## Saccharomyces cerevisiae IKS1 (Probable serine/threonine-protein kinase IKS1) [P47042]

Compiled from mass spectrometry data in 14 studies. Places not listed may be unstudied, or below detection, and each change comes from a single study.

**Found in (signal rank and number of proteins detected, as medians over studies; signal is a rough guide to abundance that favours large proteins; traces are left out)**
meiotic cells | #1200 of 2600 (1 study)
cultured cells | #2400 of 3900 (3 studies, 1800 to 2700)

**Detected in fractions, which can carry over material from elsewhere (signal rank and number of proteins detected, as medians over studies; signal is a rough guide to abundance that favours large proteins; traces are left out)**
cultured cells, ER membranes, Rtn1 immunoisolation | #410 of 2300 (1 study)
cultured cells, ER membranes, Elo3 immunoisolation | #400 of 2100 (1 study)

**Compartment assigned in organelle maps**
cytosol | yeast cells

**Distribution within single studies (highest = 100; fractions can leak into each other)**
fractions of cultured cells: ER membranes, Rtn1 immunoisolation 100, carbonate-washed membranes 19, crude membranes 9, whole 4

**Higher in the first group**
wild-type Saccharomyces cerevisiae cells grown in SCD medium | tunicamycin (4 h) vs untreated | quantified only in WT tunicamycin 4 h (n=4)
wild-type Saccharomyces cerevisiae cells grown in SCD medium | tunicamycin (4 h) vs untreated, in rpn4 deletion cells | 5.5x (n=4)
Saccharomyces cerevisiae cells | 37 °C for 60 min vs 25 °C, Hsf1-depleted Msn2/4-deleted cells | 2.9x (n=3)
Saccharomyces cerevisiae cells | Hsf1 depletion with Msn2/Msn4 deletion vs wild type, at 37 °C for 60 min | 2.1x (n=3)
diploid SK1 budding yeast cells | 10 h vs 0 h in sporulation medium | 1.7x (n=3)
clarified lysate of Saccharomyces cerevisiae BY4742 cells from log-phase culture | desiccated and rehydrated soluble fraction vs total lysate | 1.6x (n=3)
whole-cell homogenate of Saccharomyces cerevisiae (strain SSY122) cells grown in SCD medium | 2 ug/ml tunicamycin (3 h) vs untreated | quantified only in tunicamycin (n=3)
haploid Saccharomyces cerevisiae cells grown in SCD medium | prior heat shock vs no heat shock, 1 h glucose starvation | 1.9x (n=4)
haploid Saccharomyces cerevisiae cells grown in SCD medium | prior heat shock vs no heat shock, 1 h glucose starvation with antimycin A | 2.5x (n=4)
haploid Saccharomyces cerevisiae cells grown in SCD medium | prior heat shock vs no heat shock, 20 h glucose starvation with antimycin A | 2.2x (n=4)

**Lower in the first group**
Saccharomyces cerevisiae BY4741 cells | 2 h glycerol at 37°C vs glucose, wild type | 1.5x (n=4)

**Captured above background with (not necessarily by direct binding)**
anti-HA pull-downs from Saccharomyces cerevisiae cell lysates | HA-PUB1 WT pull-down vs background control pull-down | 4.3x (n=5)

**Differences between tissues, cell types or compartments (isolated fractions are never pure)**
Saccharomyces cerevisiae cells expressing Elo3 bait grown in SCD complete medium | Elo3-isolated ER membranes vs whole cell lysate | 19x higher (n=3)
Saccharomyces cerevisiae cells expressing Rtn1 bait grown in SCD complete medium | Rtn1-isolated ER membranes vs whole cell lysate | 18x higher (n=3)

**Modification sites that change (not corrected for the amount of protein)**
S10 phosphorylation (P47042): Saccharomyces cerevisiae wild-type cells grown in synthetic dextrose complete medium | nitrogen starvation vs exponential growth, wild type | 2.1x lower (n=6)
T406 phosphorylation (P47042): Saccharomyces cerevisiae cells grown in synthetic dextrose complete medium | rapamycin for 1 h vs untreated, in npr1 deletion cells | 6.4x higher (n=3)
T406 phosphorylation (P47042): Saccharomyces cerevisiae wild-type cells grown in synthetic dextrose complete medium | nitrogen starvation vs exponential growth, wild type | 8x higher (n=6)